**DCAF12 (DDB1- and CUL4-associated factor 12), Homo sapiens**

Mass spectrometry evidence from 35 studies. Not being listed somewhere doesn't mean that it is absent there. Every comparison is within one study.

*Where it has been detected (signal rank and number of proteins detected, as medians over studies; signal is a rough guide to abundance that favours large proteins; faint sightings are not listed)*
* bone marrow reticulocytes; rank 1100 of 1700 (1 study)
* THP-1 cells; rank 3100 of 7100 (1 study)
* HEK293T cells; rank 4100 of 8200 (2 studies, 1500 to 6700)
* HepG2 cells; rank 4300 of 8200 (1 study)
* D283 Med cells; rank 5100 of 9600 (1 study)
* OCI-Ly1 cells; rank 5000 of 7900 (1 study)
* Jurkat cells; rank 5500 of 8100 (2 studies, 5200 to 5900)
* HCT116 cells; rank 5900 of 9000 (3 studies, 5300 to 6600)
* A375 cells; rank 6300 of 9000 (1 study)
* HEK293 cells; rank 6600 of 10000 (2 studies, 6100 to 7100)

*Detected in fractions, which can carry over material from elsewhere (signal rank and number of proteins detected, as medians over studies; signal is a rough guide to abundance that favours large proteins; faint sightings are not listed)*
* HEK293T cells, microsomes; rank 1200 of 6400 (1 study)

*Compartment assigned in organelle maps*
* high-density nucleosol, including ribosome; HCC827 cells, MCF7 cells
* nucleus; HEK293 cells

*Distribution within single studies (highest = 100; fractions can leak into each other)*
* HCC2157 cells 100, HCC1599 cells 57, MDA-MB-453 cells 43, MDA-MB-231 cells 42, down to HCC1937 cells 37
* fractions of HEK293T cells: microsomes 100, whole 66, REEP5-positive ER membrane vesicles 17

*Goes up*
* BRG1 knockout after 8 months vs early time point — human HCT116 colorectal cancer cells — 1.3-fold (n=2)
* MLN4924 (2 µM, 24 h) vs DMSO — human HEK293T cells — 1.7-fold (n=3)
* chronic heat stress 39 °C for 1 day vs 37 °C, wild type — human HEK293T cells — 1.6-fold (n=3)
* triciribine (24 h) vs DMSO (24 h) — human KASUMI-10 acute lymphoblastic leukemia cells — 1.3-fold (n=4)
* triciribine (24 h) vs DMSO (24 h) — human P12-ICHIKAWA T-cell acute lymphoblastic leukemia cells — 1.4-fold (n=4)

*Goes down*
* covalent PIN1 inhibitor CL41 vs DMSO — cultured human cells — 1.4-fold (n=2)
* Torin vs DMSO — cultured human cells (FamC set) — 1.3-fold (n=4)
* PHD2 and GSTP1 double knockout vs control — human HT29 colorectal cancer cells — 1.7-fold (n=3)
* DMAG-17 (3 days) vs untreated — proliferative early-passage human IMR90 lung fibroblasts — 1.6-fold (n=3)
* palbociclib (24 h) vs DMSO — human MM.1S multiple myeloma cells — 1.4-fold (n=2)
* YKL-06-102 (24 h) vs DMSO — human MM.1S multiple myeloma cells — 1.4-fold (n=2)
* DOT1L inhibitor plus EZH2 inhibitor vs DMSO — human OCI-Ly18 diffuse large B cell lymphoma cells — 1.6-fold (n=4)
* 500 nM brequinar (7 days) vs DMSO — human PaTu-8902 pancreatic cancer cells — 1.3-fold (n=3)
* day 3 vs day 0 of neuronal induction, 2D culture — human ReNcell neural stem cells differentiated into neurons — 1.6-fold (n=2)
* EZH2 inhibitor vs DMSO — human SU-DHL-6 diffuse large B cell lymphoma cells — 1.9-fold (n=4)
* DON vs untreated — human U937 promonocytic cells — 1.7-fold (n=3)

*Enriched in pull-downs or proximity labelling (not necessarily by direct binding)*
* HA-NS1 (F103/M106, G184) pull-down vs untransfected control — anti-HA pull-downs from human HEK293T cells — quantified only in NS1 FM/G (n=4)
* full-length HA-NS1 (PR8, S103/I106, G184) pull-down vs untransfected control — anti-HA pull-downs from human HEK293T cells — quantified only in NS1 R/SI/G (n=4)

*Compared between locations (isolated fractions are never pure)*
* microsomes vs cell lysate — human HEK293T cells expressing cleavable epitope-tagged REEP5 — 1.5-fold higher (n=3)
* microsomes vs cell lysate — human HEK293T cells expressing cleavable epitope-tagged SEC61b — 1.9-fold higher (n=3)
* nucleus vs cytosol — human neural stem cells — 1.6-fold higher (n=4)

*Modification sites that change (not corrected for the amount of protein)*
* S15 phosphorylation (Q5T6F0): 10% serum (10 min) vs untreated — human DLD-1 cells — 1.8-fold higher (n=4)
* S15 phosphorylation (Q5T6F0): 10% serum (10 min) vs untreated — human HaCaT cells — 1.6-fold higher (n=4)
* S15 phosphorylation (Q5T6F0): FGF4 (1 h) vs untreated — human MCF-7 breast cancer cells — 2.5-fold higher (n=3)
* S15 phosphorylation (Q5T6F0): MRTX1257 (24 h) vs DMSO — human MIA PaCa-2 pancreatic cancer cells — 1.4-fold lower (n=4)
* S15 phosphorylation (Q5T6F0): 10% serum (10 min) vs untreated — human ML-1 cells — 1.6-fold higher (n=4)
* S15 phosphorylation (Q5T6F0): cisplatin for 24 h vs untreated, V5-CT45 cells — human OVCAR5 ovarian cancer cells — 2.1-fold lower (n=4)
* S15 phosphorylation (Q5T6F0): SCF (30 min) vs untreated — human skin-derived mast cells cultured from skin — 1.8-fold higher (n=3)
* S15 phosphorylation (Q5T6F0): SCF (30 min) vs untreated — human skin-derived mast cells cultured from foreskin tissue — 1.8-fold higher (n=3)